Gallus gallus APOA4 (Uncharacterized protein)

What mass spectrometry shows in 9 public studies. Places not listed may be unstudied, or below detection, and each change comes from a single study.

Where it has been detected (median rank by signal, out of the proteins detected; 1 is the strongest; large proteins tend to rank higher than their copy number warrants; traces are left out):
blood plasma [#10 of 410 (2 studies, 8 to 12)]
liver [#320 of 5300 (1 study)]
breast muscle [#130 of 400 (1 study)]
bursa of Fabricius (Gallus gallus with Reticuloendotheliosis virus) [#840 of 5600 (1 study)]
brain [#1100 of 6300 (1 study)]

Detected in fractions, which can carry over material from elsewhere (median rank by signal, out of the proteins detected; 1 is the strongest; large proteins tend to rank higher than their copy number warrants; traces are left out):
egg yolk, extracellular vesicles [#110 of 490 (1 study)]
pectoralis major muscle, sarcoplasmic reticulum [#330 of 1700 (1 study)]

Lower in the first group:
severe necrotic enteritis vs control [blood plasma of broiler chickens]: 2.8× (n=9)

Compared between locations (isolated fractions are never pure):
migrasomes (collagen) vs cell body [Gallus gallus embryo cells]: 2.8× higher (n=3)